Title: hmgb3a, High mobility group box 3a in Danio rerio

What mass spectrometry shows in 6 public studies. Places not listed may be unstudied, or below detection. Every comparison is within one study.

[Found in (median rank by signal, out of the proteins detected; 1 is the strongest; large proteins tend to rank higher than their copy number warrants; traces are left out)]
- eye [#530 of 2700 (1 study)]
- embryo [#510 of 1500 (1 study)]
- larva [#620 of 1300 (1 study)]
- larval trunk [#1400 of 5700 (1 study)]
- endothelial cells [#840 of 2000 (1 study)]
- atrium [#3200 of 5300 (1 study)]
- ventricle [#3500 of 5000 (1 study)]